**Metabolites in supragingival dental plaque from caries-active adults (LC-MS, negative ion mode)**

Supragingival plaque was collected from adults with active caries at baseline, before they used any study toothpaste. In caries, plaque bacteria ferment dietary sugars to organic acids that erode enamel. Acidic and anionic metabolites were profiled by reversed-phase LC-MS in negative ion mode.

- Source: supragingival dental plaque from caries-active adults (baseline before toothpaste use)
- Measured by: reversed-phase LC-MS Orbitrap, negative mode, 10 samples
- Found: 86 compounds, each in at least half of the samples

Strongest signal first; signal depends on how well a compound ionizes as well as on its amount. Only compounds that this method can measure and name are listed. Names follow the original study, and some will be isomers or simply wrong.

1. Glutamic acid
2. Malic acid
3. Succinic acid
4. Glycerol 2-phosphate or Glycerol 3-phosphate
5. Glyceric acid
6. Lactic acid
7. Mannitol
8. Nicotinic acid
9. Aspartic acid
10. Adenine
11. N-Acetylneuraminic acid
12. 2-Phosphoglyceric acid
13. Hypoxanthine
14. Citrulline
15. Ribose 5-phosphate or Ribulose 5-phosphate
16. Glycolic acid
17. Uracil
18. Dihydroxyacetone phosphate
19. Gluconic acid or Gulonolactone
20. Uric acid
21. Taurine
22. N-Acetylglutamic acid
23. Xanthine
24. Glucose or Fructose
25. Disaccharide
26. Guanine
27. Citramalic acid
28. Glutamine
29. Uridine
30. N-Formylglycine
31. Tartaric acid
32. Fumaric acid
33. N-Acetylaspartic acid
34. Glucuronic acid or Glucuronolactone or Galacturonic acid
35. N-alpha-Acetyllysine
36. Citric acid
37. N-Methylglutamic acid
38. Malonic acid
39. Guanosine
40. Urocanic acid
41. Tryptophan
42. Creatine
43. Glyoxylic acid
44. Ethylmalonic acid
45. Quinic acid
46. 2-Oxoglutaric acid
47. N-Acetylglycine
48. LL-2,6-Diaminopimelic acid
49. Sulfoacetaldehyde
50. Serine
51. Cytidine
52. Threonine or Homoserine
53. Tyrosine
54. Allantoin
55. Sarcosine or beta-Alanine
56. Glutaric acid
57. N-Acetylhexosamine
58. CMP
59. Isocitric acid
60. Carnitine
61. Valine
62. N-Acetylalanine
63. Pentitol
64. LPE 18:1
65. Anthranilic acid
66. Caffeic acid
67. LPE 20:4
68. Shikimic acid
69. Deoxyuridine
70. Thymine
71. Stachyose
72. NMN
73. N-Acetylleucine
74. Pantetheine
75. Isoleucine
76. LPE 16:0
77. Methionine
78. ADP
79. Pyridoxal
80. Arachidonic acid
81. p-Cresol sulfate
82. LPE 18:0
83. Cyclic ADP-ribose
84. LPC 18:1
85. Linoleic acid
86. Hippuric acid

Glutamate, malate and succinate head the list, with glycerol phosphate, glyceric acid and lactate close behind, a pattern typical of bacterial fermentation and central carbon metabolism. Mannitol, a sugar alcohol that some oral streptococci can ferment, is also abundant.